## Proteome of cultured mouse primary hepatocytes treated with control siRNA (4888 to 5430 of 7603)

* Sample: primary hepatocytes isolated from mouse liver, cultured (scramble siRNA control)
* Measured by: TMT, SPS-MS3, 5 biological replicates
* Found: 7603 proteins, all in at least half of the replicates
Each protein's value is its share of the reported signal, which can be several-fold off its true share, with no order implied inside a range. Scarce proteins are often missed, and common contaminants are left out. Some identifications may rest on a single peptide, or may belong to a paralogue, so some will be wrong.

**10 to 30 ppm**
Gene name	Protein
0610012G03Rik	RIKEN cDNA 0610012G03 gene
Aatf	Protein AATF
Abcc4	ATP-binding cassette sub-family C member 4
Acap2	Arf-GAP with coiled-coil, ANK repeat and PH domain-containing protein 2
Acp5	Tartrate-resistant acid phosphatase type 5
Actb	Actin, cytoplasmic 1
Acvr1	Activin receptor type-1
Acyp1	Acylphosphatase-1
Adipor2	Adiponectin receptor protein 2
Afm	Afamin
Agap3	Arf-GAP with GTPase, ANK repeat and PH domain-containing protein 3
Agmo	Alkylglycerol monooxygenase
Ago3	Protein argonaute-3
Ahnak2	AHNAK nucleoprotein 2
Akr1c20	Akr1c20 protein
Akt1	RAC-alpha serine/threonine-protein kinase
Alg13	UDP-N-acetylglucosamine transferase subunit ALG13
Amotl2	Angiomotin-like protein 2
Angptl8	Angiopoietin-like protein 8
Ankhd1	Ankyrin repeat and KH domain-containing 1
Ankrd52	Serine/threonine-protein phosphatase 6 regulatory ankyrin repeat subunit C
Ap5z1	AP-5 complex subunit zeta-1
App	Amyloid-beta precursor protein
Arf5	ADP-ribosylation factor 5
Arfrp1	ADP-ribosylation factor-related protein 1
Arhgap18	Rho GTPase-activating protein 18
Arhgef26	Rho guanine nucleotide exchange factor (GEF) 26
Arl2	ADP-ribosylation factor-like protein 2
Arl8a	ADP-ribosylation factor-like protein 8A
Arrb2	Beta-arrestin-2
Asap1	Arf-GAP with SH3 domain, ANK repeat and PH domain-containing protein 1
Aspa	Aspartoacylase
Atg14	Beclin 1-associated autophagy-related key regulator
Atg2b	Autophagy-related protein 2 homolog B
Atp6ap1	V-type proton ATPase subunit S1
B3GNT2	N-acetyllactosaminide beta-1,3-N-acetylglucosaminyltransferase 2
Baz2a	Bromodomain adjacent to zinc finger domain protein 2A
Baz2b	Bromodomain adjacent to zinc finger domain protein 2B
Bcas3	BCAS3 microtubule associated cell migration factor
Bet1	BET1 homolog
Bet1l	BET1-like protein
Bfar	Bifunctional apoptosis regulator
Bicd2	Protein bicaudal D homolog 2
Bid	BH3-interacting domain death agonist
Bin3	Bridging integrator 3
Bloc1s5	Biogenesis of lysosome-related organelles complex 1 subunit 5
Bptf	Bromodomain PHD finger transcription factor
Brd2	Bromodomain-containing protein 2
Bri3bp	BRI3-binding protein
C1d	Nuclear nucleic acid-binding protein C1D
C1galt1	Glycoprotein-N-acetylgalactosamine 3-beta-galactosyltransferase 1
C4bpa	C4b-binding protein
Ca5b	Carbonic anhydrase 5B, mitochondrial
Ca8	Carbonic anhydrase-related protein
Cab39l	Calcium-binding protein 39-like
Cacul1	CDK2-associated and cullin domain-containing protein 1
Calm2	Calmodulin-2
Camk1d	Calcium/calmodulin-dependent protein kinase type 1D
Camk2d	Calcium/calmodulin-dependent protein kinase type II subunit delta
Camlg	Guided entry of tail-anchored proteins factor CAMLG
Cblb	E3 ubiquitin-protein ligase CBL-B
Cbx5	Chromobox protein homolog 5
Ccdc12	Coiled-coil domain-containing protein 12
Ccdc137	Coiled-coil domain-containing protein 137
Ccm2	Cerebral cavernous malformations protein 2 homolog
Cd276	CD276 antigen
Cd36	Platelet glycoprotein 4
Cd44	CD44 antigen
Cdadc1	Cytidine and dCMP deaminase domain-containing protein 1
Cdc16	Cell division cycle protein 16 homolog
Cdc23	Cell division cycle protein 23 homolog
Cdipt	CDP-diacylglycerol--inositol 3-phosphatidyltransferase
Cdk4	Cyclin-dependent kinase 4
Cdyl	Chromodomain Y-like protein
Ces5a	Carboxylesterase 5A
Chd1l	Chromodomain-helicase-DNA-binding protein 1-like
Chlsn	Cholesin
Chml	Rab proteins geranylgeranyltransferase component A 2
Chmp4c	Charged multivesicular body protein 4c
Chn2	Beta-chimaerin
Chpt1	Cholinephosphotransferase 1
Chtop	Chromatin target of PRMT1 protein
Cirbp	Cold-inducible RNA-binding protein
Clec16a	Protein CLEC16A
Clns1a	Methylosome subunit pICln
Cmtm4	CKLF-like MARVEL transmembrane domain-containing protein 4
Cnn2	Calponin-2
Cnnm3	Metal transporter CNNM3
Cnot4	CCR4-NOT transcription complex subunit 4
Cobl	Protein cordon-bleu
Commd10	COMM domain-containing protein 10
Comtd1	Catechol O-methyltransferase domain-containing protein 1
Coq10b	Coenzyme Q-binding protein COQ10 homolog B, mitochondrial
Cox11	Cytochrome c oxidase assembly protein COX11, mitochondrial
Cox18	Cytochrome c oxidase assembly protein COX18, mitochondrial
Cpb2	Carboxypeptidase B2
Cpd	Carboxypeptidase D
Crbn	Protein cereblon
Cryzl1	Quinone oxidoreductase-like protein 1
Csrp1	Cysteine and glycine-rich protein 1
Cwc25	Pre-mRNA-splicing factor CWC25 homolog
Cwc27	Spliceosome-associated protein CWC27 homolog
Cxcl10	C-X-C motif chemokine 10
Cyb5d2	Neuferricin
Cyp7a1	Cytochrome P450 7A1
Cyrib	CYFIP-related Rac1 interactor B
Cyth1	Cytohesin-1
Dcp1a	mRNA-decapping enzyme 1A
Depdc7	DEP domain-containing protein 7
Dffa	DNA fragmentation factor subunit alpha
Dgcr8	Microprocessor complex subunit DGCR8
Dhx35	DEAH (Asp-Glu-Ala-His) box polypeptide 35
Dhx40	Probable ATP-dependent RNA helicase DHX40
Dhx57	Putative ATP-dependent RNA helicase DHX57
Dipk1a	Divergent protein kinase domain 1A
Dlgap1	Disks large-associated protein 1
Dmac2	Distal membrane-arm assembly complex protein 2
Dmxl1	DmX-like protein 1
Dnajc22	DnaJ homolog subfamily C member 22
Dnajc30	DnaJ homolog subfamily C member 30, mitochondrial
Dop1b	Protein DOP1B
Dph5	Diphthine methyl ester synthase
Dpm3	Dolichol-phosphate mannosyltransferase subunit 3
Dpp8	Dipeptidyl peptidase 8
Drap1	Dr1-associated corepressor
Dtd1	D-aminoacyl-tRNA deacylase 1
Dus2	tRNA-dihydrouridine(20) synthase [NAD(P)+]-like
Dusp16	Dual-specificity phosphatase 16
Eef1akmt4-Ece2	EEF1AKMT4-ECE2 readthrough transcript protein
Eif2ak3	Eukaryotic translation initiation factor 2-alpha kinase 3
Elf2	ETS-related transcription factor Elf-2
Ell	RNA polymerase II elongation factor ELL
Elp5	Elongator complex protein 5
Engase	Cytosolic endo-beta-N-acetylglucosaminidase
Entpd6	Ectonucleoside triphosphate diphosphohydrolase 6
Ep400	E1A-binding protein p400
Ercc5	DNA excision repair protein ERCC-5
Erf	ETS domain-containing transcription factor ERF
Errfi1	ERBB receptor feedback inhibitor 1
Etnk1	Ethanolamine kinase 1
Exog	Nuclease EXOG, mitochondrial
F9	Coagulation factor IX
Fam177a1	Protein FAM177A1
Fbp2	Fructose-1,6-bisphosphatase isozyme 2
Fbxl15	F-box/LRR-repeat protein 15
Fbxl20	F-box/LRR-repeat protein 20
Fgd4	FYVE, RhoGEF and PH domain-containing protein 4
Fibp	Acidic fibroblast growth factor intracellular-binding protein
Fmnl2	Formin-like protein 2
Fmo2	Dimethylaniline monooxygenase [N-oxide-forming] 2
Foxo1	Forkhead box protein O1
Frg1	Protein FRG1
Frk	Tyrosine-protein kinase FRK
Fryl	FRY-like transcription coactivator
Ftsj1	tRNA (cytidine(32)/guanosine(34)-2'-O)-methyltransferase
Fuom	Fucose mutarotase
Furin	Furin
Gab1	GRB2-associated-binding protein 1
Galc	Galactocerebrosidase
Galnt4	Polypeptide N-acetylgalactosaminyltransferase 4
Gcnt2	Glucosaminyl (N-acetyl) transferase 2, I-branching enzyme
Gdf15	Growth/differentiation factor 15
Get4	Golgi to ER traffic protein 4 homolog
Gfod1	Glucose-fructose oxidoreductase domain-containing protein 1
Gga3	ADP-ribosylation factor-binding protein GGA3
Gid8	Glucose-induced degradation protein 8 homolog
Gm5431	Predicted gene 5431
Gm56451	Predicted gene, 56451
Golph3	Golgi phosphoprotein 3
Golt1a	Vesicle transport protein GOT1A
Golt1b	Vesicle transport protein GOT1B
Gpn1	GPN-loop GTPase 1
Gpr155	Lysosomal cholesterol signaling protein
Gpx7	Glutathione peroxidase 7
Grwd1	Glutamate-rich WD repeat-containing protein 1
Gtf2a2	Transcription initiation factor IIA subunit 2
Gtf3c5	General transcription factor 3C polypeptide 5
Gtpbp2	GTP-binding protein 2
Gtpbp8	GTP-binding protein 8
Gxylt1	Glucoside xylosyltransferase 1
H2-Q7	H-2 class I histocompatibility antigen, Q7 alpha chain
H2-T23	H-2 class I histocompatibility antigen, D-37 alpha chain
Hat1	Histone acetyltransferase type B catalytic subunit
Hdac10	Polyamine deacetylase HDAC10
Heatr5a	HEAT repeat-containing protein 5A
Heatr6	HEAT repeat-containing protein 6
Hectd4	HECT domain E3 ubiquitin protein ligase 4
Hexa	Beta-hexosaminidase subunit alpha
Hikeshi	Protein Hikeshi
Hirip3	HIRA-interacting protein 3
Hk1	Hexokinase-1
Hnrnph1	Heterogeneous nuclear ribonucleoprotein H
Homer1	Homer protein homolog 1
Hs2st1	Heparan sulfate 2-O-sulfotransferase 1
Hspa2	Heat shock-related 70 kDa protein 2
Hspb6	Heat shock protein beta-6
Hycc2	Hyccin 2
Hypk	Huntingtin-interacting protein K
Ier3ip1	Immediate early response 3-interacting protein 1
Iffo2	Intermediate filament family orphan 2
Ifit3	Interferon-induced protein with tetratricopeptide repeats 3
Ifitm2	Interferon-induced transmembrane protein 2
Il4r	Interleukin-4 receptor subunit alpha
Ints5	Integrator complex subunit 5
Iqsec2	IQ motif and SEC7 domain-containing protein 2
Irf9	Interferon regulatory factor 9
Isyna1	Inositol-3-phosphate synthase 1
Itfg1	T-cell immunomodulatory protein
Itgb5	Integrin beta-5
Jmjd8	JmjC domain-containing protein 8
Kat6a	Histone acetyltransferase KAT6A
Kat8	Histone acetyltransferase KAT8
Khnyn	Protein KHNYN
Kif16b	Kinesin-like protein KIF16B
Klhl22	Kelch-like protein 22
Kptn	KICSTOR complex protein kaptin
Kras	GTPase KRas
Krtcap2	Dolichyl-diphosphooligosaccharide--protein glycosyltransferase subunit KCP2
Lamtor1	Ragulator complex protein LAMTOR1
Leo1	RNA polymerase-associated protein LEO1
Lgalsl	Galectin-related protein
Lrch1	Leucine-rich repeat and calponin homology domain-containing protein 1
Lrsam1	E3 ubiquitin-protein ligase LRSAM1
Lsm14b	Protein LSM14 homolog B
Lsm4	U6 snRNA-associated Sm-like protein LSm4
Ly6d	Lymphocyte antigen 6D
Lysmd3	LysM and putative peptidoglycan-binding domain-containing protein 3
Maco1	Macoilin
Mad2l1bp	MAD2L1-binding protein
Magix	PDZ domain-containing protein MAGIX
Map1lc3b	Microtubule-associated protein 1 light chain 3 beta
Mapkap1	Target of rapamycin complex 2 subunit MAPKAP1
Mapkapk2	MAP kinase-activated protein kinase 2
Mapkapk3	MAP kinase-activated protein kinase 3
Marveld2	MARVEL domain-containing protein 2
Max	Protein max
Mcrip1	Mapk-regulated corepressor-interacting protein 1
Med10	Mediator of RNA polymerase II transcription subunit 10
Med23	Mediator of RNA polymerase II transcription subunit 23
Med24	Mediator of RNA polymerase II transcription subunit 24
Med28	Mediator of RNA polymerase II transcription subunit 28
Mepce	7SK snRNA methylphosphate capping enzyme
Mettl14	N(6)-adenosine-methyltransferase non-catalytic subunit METTL14
Mettl17	Ribosome assembly protein METTL17, mitochondrial
Mgat4b	Alpha-1,3-mannosyl-glycoprotein 4-beta-N-acetylglucosaminyltransferase B
Mgst3	Glutathione S-transferase 3, mitochondrial
Mindy1	Ubiquitin carboxyl-terminal hydrolase MINDY-1
Mme	Neprilysin
Mnt	Max-binding protein MNT
Mrpl33	Large ribosomal subunit protein bL33m
Mrpl34	Large ribosomal subunit protein bL34m
Mrpl54	Large ribosomal subunit protein mL54
Mrpl57	Large ribosomal subunit protein mL63
Mrps21	Small ribosomal subunit protein bS21m
mt-Nd3	NADH-ubiquinone oxidoreductase chain 3
Mtco1	Cytochrome c oxidase subunit 1
Mtfr1	Mitochondrial fission regulator 1
Mtif3	Translation initiation factor IF-3, mitochondrial
Mtrf1	Peptide chain release factor 1, mitochondrial
Mtrr	Methionine synthase reductase
Mtss1	Protein MTSS 1
Mycbp2	E3 ubiquitin-protein ligase MYCBP2
Naa38	N-alpha-acetyltransferase 38, NatC auxiliary subunit
Nab1	NGFI-A-binding protein 1
Nadk	NAD kinase
Nbea	Neurobeachin
Ncbp3	Nuclear cap-binding protein subunit 3
Ndor1	NADPH-dependent diflavin oxidoreductase 1
Nelfa	Negative elongation factor A
Nelfe	Negative elongation factor E
Nenf	Neudesin
Nepro	Nucleolus and neural progenitor protein
Nf1	Neurofibromin
Nfrkb	Nuclear factor related to kappa-B-binding protein
Nhp2	H/ACA ribonucleoprotein complex subunit 2
Niban1	Protein Niban 1
Nktr	NK-tumor recognition protein
Nme6	Nucleoside diphosphate kinase 6
Nop9	Nucleolar protein 9
Nsrp1	Nuclear speckle splicing regulatory protein 1
Nudt16	U8 snoRNA-decapping enzyme
Nudt18	8-oxo-dGDP phosphatase NUDT18
Nudt6	Nucleoside diphosphate-linked moiety X motif 6
Nutf2	Nuclear transport factor 2
Nxt2	NTF2-related export protein 2
Oard1	ADP-ribose glycohydrolase OARD1
Ocln	Occludin
Osgepl1	tRNA N6-adenosine threonylcarbamoyltransferase, mitochondrial
Pacs2	Phosphofurin acidic cluster sorting protein 2
Pak1	Serine/threonine-protein kinase PAK 1
Pank3	Pantothenate kinase 3
Pank4	4'-phosphopantetheine phosphatase
Parp10	Protein mono-ADP-ribosyltransferase PARP10
Pawr	PRKC apoptosis WT1 regulator protein
Pcsk9	Proprotein convertase subtilisin/kexin type 9
Pde4dip	Myomegalin
Pdpk1	3-phosphoinositide-dependent protein kinase 1
Pdzd11	PDZ domain-containing protein 11
Pea15	Astrocytic phosphoprotein PEA-15
Pex12	Peroxisome assembly protein 12
Phlda1	Pleckstrin homology-like domain family A member 1
Pigb	GPI alpha-1,2-mannosyltransferase 3
Pigo	GPI ethanolamine phosphate transferase 3
Pigx	GPI alpha-1,4-mannosyltransferase I, stabilizing subunit
Pik3ca	Phosphatidylinositol 4,5-bisphosphate 3-kinase catalytic subunit alpha isoform
Plcb3	1-phosphatidylinositol 4,5-bisphosphate phosphodiesterase beta-3
Pld3	5'-3' exonuclease PLD3
Plekhm2	Pleckstrin homology domain-containing family M member 2
Plscr2	Phospholipid scramblase 2
Plxnb1	Plexin-B1
Pnisr	Arginine/serine-rich protein PNISR
Polk	DNA polymerase kappa
Polr1e	DNA-directed RNA polymerase I subunit RPA49
Polr1g	DNA-directed RNA polymerase I subunit RPA34
Polr2g	DNA-directed RNA polymerase II subunit RPB7
Polr2h	DNA-directed RNA polymerases I, II, and III subunit RPABC3
Polr3b	DNA-directed RNA polymerase III subunit RPC2
Polr3c	DNA-directed RNA polymerase III subunit RPC3
Ppan	Suppressor of SWI4 1 homolog
Ppil1	Peptidyl-prolyl cis-trans isomerase-like 1
Ppil4	Peptidyl-prolyl cis-trans isomerase-like 4
Ppp2r5e	Serine/threonine-protein phosphatase 2A 56 kDa regulatory subunit epsilon isoform
Prkab2	5'-AMP-activated protein kinase subunit beta-2
Prps2	Ribose-phosphate pyrophosphokinase 2
Prune1	Exopolyphosphatase PRUNE1
Psmb9	Proteasome subunit beta
Ptpra	Receptor-type tyrosine-protein phosphatase alpha
Ptprf	Receptor-type tyrosine-protein phosphatase F
Pxdc1	PX domain-containing protein 1
Q8C3W1	Uncharacterized protein C1orf198 homolog
Q91WD4	UPF0415 protein C7orf25 homolog
Qrich1	Transcriptional regulator QRICH1
Qtrt1	Queuine tRNA-ribosyltransferase catalytic subunit 1
R3hcc1	R3H and coiled-coil domain-containing protein 1
Rab30	Ras-related protein Rab-30
Rab34	Ras-related protein Rab-34
Rabac1	Prenylated Rab acceptor protein 1
Raet1e	Retinoic acid early-inducible protein 1-epsilon
Rasa1	RAS p21 protein activator 1
Raver1	Ribonucleoprotein PTB-binding 1
Rcn2	Reticulocalbin-2
Rel	Proto-oncogene c-Rel
Relb	Transcription factor RelB
Reps2	RalBP1-associated Eps domain-containing protein 2
Retreg2	Reticulophagy regulator 2
Rfc5	Replication factor C subunit 5
Rin1	Ras and Rab interactor 1
Ripor1	Rho family-interacting cell polarization regulator 1
Rnase4	Ribonuclease 4
Rnaseh2a	Ribonuclease H2 subunit A
Rnaseh2b	Ribonuclease H2 subunit B
Rnf14	E3 ubiquitin-protein ligase RNF14
Rnf181	E3 ubiquitin-protein ligase RNF181
Rnf214	RING finger protein 214
Rngtt	mRNA-capping enzyme
Rogdi	Protein rogdi homolog
Rpa3	Replication protein A 14 kDa subunit
Rpf2	Ribosome production factor 2 homolog
Rpia	Ribose-5-phosphate isomerase
Rplp1	Large ribosomal subunit protein P1
Rprd1a	Regulation of nuclear pre-mRNA domain-containing protein 1A
Rragc	Ras-related GTP-binding protein C
Rtp3	Receptor-transporting protein 3
Rybp	RING1 and YY1-binding protein
Saa2	Serum amyloid A-2 protein
Sbf2	Myotubularin-related protein 13
Sbno2	Protein strawberry notch homolog 2
Sdhaf3	Succinate dehydrogenase assembly factor 3, mitochondrial
Secisbp2	Selenocysteine insertion sequence-binding protein 2
Selenop	Selenoprotein P
Selenos	Selenoprotein S
Selenot	Thioredoxin reductase-like selenoprotein T
Sema4g	Semaphorin-4G
Serpina10	Protein Z-dependent protease inhibitor
Serpine2	Glia-derived nexin
Sesn2	Sestrin-2
Setdb1	Histone-lysine N-methyltransferase SETDB1
Sfswap	Splicing factor, suppressor of white-apricot homolog
Sgf29	SAGA-associated factor 29
Sh3bp2	SH3 domain-binding protein 2
Sh3glb2	Endophilin-B2
Sh3pxd2a	SH3 and PX domain-containing protein 2A
Shb	SH2 domain-containing adapter protein B
Sigmar1	Sigma non-opioid intracellular receptor 1
Sirt1	NAD-dependent protein deacetylase sirtuin-1
Slc16a7	Monocarboxylate transporter 2
Slc20a1	Sodium-dependent phosphate transporter 1
Slc23a1	Solute carrier family 23 member 1
Slc25a37	Mitoferrin-1
Slc30a7	Zinc transporter 7
Slc35c1	GDP-fucose transporter 1
Slc35e1	Solute carrier family 35 member E1
Slc35f5	Solute carrier family 35 member F5
Slc38a2	Sodium-coupled neutral amino acid symporter 2
Slc38a9	Neutral amino acid transporter 9
Slc39a10	Zinc transporter ZIP10
Slc3a1	Amino acid transporter heavy chain SLC3A1
Slc44a1	Choline transporter-like protein 1
Slc4a2	Anion exchange protein 2
Slc66a2	Solute carrier family 66 member 2
Smad2	Mothers against decapentaplegic homolog 2
Smad5	Mothers against decapentaplegic homolog 5
Smap2	Stromal membrane-associated protein 2
Smc2	Structural maintenance of chromosomes protein 2
Sms	Spermine synthase
Snap29	Synaptosomal-associated protein 29
Snx14	Sorting nexin-14
Snx30	Sorting nexin-30
Snx8	Sorting nexin-8
Sos1	Son of sevenless homolog 1
Sp3	Transcription factor Sp3
Spag7	Sperm-associated antigen 7
Spen	Msx2-interacting protein
Spg11	Spatacsin
Sphk2	Sphingosine kinase 2
Spp2	Secreted phosphoprotein 24
Sptbn4	Spectrin beta chain
Sra1	Steroid receptor RNA activator 1
Src	Proto-oncogene tyrosine-protein kinase Src
Srgap2	SLIT-ROBO Rho GTPase-activating protein 2
Ssna1	Microtubule nucleation factor SSNA1
Ssu72	RNA polymerase II subunit A C-terminal domain phosphatase SSU72
St3gal3	CMP-N-acetylneuraminate-beta-1,4-galactoside alpha-2,3-sialyltransferase
St3gal4	CMP-N-acetylneuraminate-beta-galactosamide-alpha-2,3-sialyltransferase 4
St7	Suppressor of tumorigenicity 7 protein
Stard7	StAR-related lipid transfer protein 7, mitochondrial
Stat5b	Signal transducer and activator of transcription 5B
Stk11	Serine/threonine-protein kinase STK11
Stn1	CST complex subunit STN1
Stxbp5	Syntaxin-binding protein 5
Szrd1	SUZ RNA-binding domain-containing
Tada3	Transcriptional adapter 3
Taf1c	TATA box-binding protein-associated factor RNA polymerase I subunit C
Taf4	TATA-box-binding protein-associated factor 4
Taf5	Transcription initiation factor TFIID subunit 5
Taf7	Transcription initiation factor TFIID subunit 7
Tango6	Transport and Golgi organization protein 6 homolog
Tbc1d17	TBC1 domain family member 17
Tbc1d22a	TBC1 domain family member 22A
TCAIM	T-cell activation inhibitor, mitochondrial
Tdp2	Tyrosyl-DNA phosphodiesterase 2
Tfb1m	Dimethyladenosine transferase 1, mitochondrial
Tfe3	Transcription factor E3
Thbs1	Thrombospondin-1
Tigar	Fructose-2,6-bisphosphatase TIGAR
Tlr2	Toll-like receptor 2
Tm7sf3	Transmembrane 7 superfamily member 3
Tma16	Translation machinery-associated protein 16
Tmed3	Transmembrane emp24 domain-containing protein 3
Tmem106b	Transmembrane protein 106B
Tmem129	E3 ubiquitin-protein ligase TM129
Tmem131	Transmembrane protein 131
Tmem185b	Transmembrane protein 185B
Tmem201	Transmembrane protein 201
Tmem223	Transmembrane protein 223
Tmem245	Transmembrane protein 245
Tmem259	Membralin
Tmem263	Transmembrane protein 263
Tmem41a	Transmembrane protein 41A
Tmem74	Transmembrane protein 74
Tmem82	Transmembrane protein 82
Tmppe	Transmembrane protein with metallophosphoesterase domain
Tmprss6	Transmembrane protease serine 6
Tmx4	Thioredoxin-related transmembrane protein 4
Tnfrsf12a	Tumor necrosis factor receptor superfamily member 12A
Tor2a	Torsin-2A
Tp53bp1	TP53-binding protein 1
Tprkb	EKC/KEOPS complex subunit Tprkb
Tpst1	Protein-tyrosine sulfotransferase 1
Traf2	TNF receptor-associated factor 2
Tram2	Translocating chain-associated membrane protein 2
Trim41	E3 ubiquitin-protein ligase TRIM41
Trir	Telomerase RNA component interacting RNase
Trmt11	tRNA (guanine(10)-N(2))-methyltransferase TRMT11
Trmt61a	tRNA (adenine(58)-N(1))-methyltransferase catalytic subunit TRMT61A
Tsc22d3	TSC22 domain family protein 3
Tsen34	tRNA-splicing endonuclease subunit Sen34
Tsen54	tRNA-splicing endonuclease subunit Sen54
Tspo	Translocator protein
Tsr2	Pre-rRNA-processing protein TSR2 homolog
Tsr3	18S rRNA aminocarboxypropyltransferase
Ttc17	Tetratricopeptide repeat protein 17
Ttc33	Tetratricopeptide repeat protein 33
Ttc5	Tetratricopeptide repeat protein 5
Ttc7b	Tetratricopeptide repeat protein 7B
Tubb2b	Tubulin beta-2B chain
Tubgcp2	Gamma-tubulin complex component 2
Tuft1	Tuftelin
Tusc2	Tumor suppressor candidate 2
Tut4	Terminal uridylyltransferase 4
Twf2	Twinfilin-2
Twnk	Twinkle mtDNA helicase
Txnl4a	Thioredoxin-like protein 4A
Ubap1	Ubiquitin-associated protein 1
Ube2e2	Ubiquitin-conjugating enzyme E2 E2
Ube2q1	Ubiquitin-conjugating enzyme E2 Q1
Ubl7	Ubiquitin-like protein 7
Ugt2a2	UDP-glucuronosyltransferase 2A2
Uhrf2	E3 ubiquitin-protein ligase UHRF2
Upf3b	UPF3 regulator of nonsense transcripts homolog B (yeast)
Upp2	Uridine phosphorylase 2
Uqcc3	Ubiquinol-cytochrome-c reductase complex assembly factor 3
Uros	Uroporphyrinogen-III synthase
Usp18	Ubl carboxyl-terminal hydrolase 18
Usp3	Ubiquitin carboxyl-terminal hydrolase 3
Usp36	Ubiquitin carboxyl-terminal hydrolase 36
Usp48	Ubiquitin carboxyl-terminal hydrolase 48
Usp6nl	USP6 N-terminal-like protein
Vezf1	Vascular endothelial zinc finger 1
Vipas39	Spermatogenesis-defective protein 39 homolog
Vma21	Vacuolar ATPase assembly integral membrane protein Vma21
Vnn3	Vascular non-inflammatory molecule 3
Vps28	Vacuolar protein sorting-associated protein 28 homolog
Vps41	Vacuolar protein sorting-associated protein 41 homolog
Vps54	Vacuolar protein sorting-associated protein 54
Vrk1	Serine/threonine-protein kinase VRK1
Wac	WW domain-containing adapter protein with coiled-coil
Wdr13	WD repeat-containing protein 13
Wdr4	tRNA (guanine-N(7)-)-methyltransferase non-catalytic subunit WDR4
Wdr53	WD repeat-containing protein 53
Wdr6	tRNA (34-2'-O)-methyltransferase regulator WDR6
Wdr7	WD repeat-containing protein 7
Wdtc1	WD and tetratricopeptide repeats protein 1
Wtap	Pre-mRNA-splicing regulator WTAP
Wwp1	NEDD4-like E3 ubiquitin-protein ligase WWP1
Xrcc4	DNA repair protein XRCC4
Yae1d1	Yae1 domain-containing 1
Yeats2	YEATS domain-containing protein 2
Yif1b	Protein YIF1B
Yipf3	Protein YIPF3
Yipf4	Protein YIPF4
Zcchc10	Zinc finger CCHC domain-containing protein 10
Zcchc9	Zinc finger CCHC domain-containing protein 9
Zfand2b	AN1-type zinc finger protein 2B
Zfand5	AN1-type zinc finger protein 5
Zfc3h1	Zinc finger, C3H1-type-containing
Zfp292	Zinc finger protein 292
Zfp512b	Zinc finger protein 512B
Zhx1	Zinc fingers and homeoboxes protein 1
Zmiz1	Zinc finger MIZ domain-containing protein 1
Znf142	Zinc finger protein 142
Znf609	Zinc finger protein 609
Znhit2	Zinc finger HIT domain-containing protein 2